== Pseudomonas aeruginosa PA5285, Transcriptional regulator SutA RNAP-binding domain-containing protein ==

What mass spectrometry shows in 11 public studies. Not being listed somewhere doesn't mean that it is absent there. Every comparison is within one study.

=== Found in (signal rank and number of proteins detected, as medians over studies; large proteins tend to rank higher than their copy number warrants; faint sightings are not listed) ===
cultured cells (Pseudomonas aeruginosa with Pseudomonas phage phiKZ) — #560 of 3000 (2 studies, 520 to 590)
cultured cells — #680 of 3100 (8 studies, middle half 540 to 1100)
cultured cells (Pseudomonas aeruginosa with Pseudomonas phage WCHPA-P1) — #1700 of 3400 (1 study)
intracellular in epithelial cells (Pseudomonas aeruginosa with Homo sapiens) — #2600 of 4200 (1 study)

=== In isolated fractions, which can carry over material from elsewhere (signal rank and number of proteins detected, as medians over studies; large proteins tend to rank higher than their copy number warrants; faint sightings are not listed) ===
cultured cells, soluble fraction — #79 of 2200 (1 study)

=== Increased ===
Pseudomonas aeruginosa PAO1 cells; 10 µM D3 vs DMSO: 2.9x (n=4)

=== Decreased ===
Pseudomonas aeruginosa clinical isolate LESB58 grown in cation-adjusted Mueller-Hinton broth; carbenicillin (4 h) vs untreated 4 h control: 1.9x (n=4)
Pseudomonas aeruginosa cultured in LB medium to early stationary phase; oxaborole-resistant mutant 5 vs wild type: 2.7x (n=4)
Pseudomonas aeruginosa cultured in LB medium to early stationary phase; oxaborole-resistant mutant 7 vs wild type: 2.9x (n=4)
Pseudomonas aeruginosa cultured in LB medium to early stationary phase; oxaborole-resistant mutant 10 vs wild type: 1.8x (n=4)
Pseudomonas aeruginosa cultured in LB medium to early stationary phase; oxaborole-resistant mutant 11 vs wild type: 1.6x (n=4)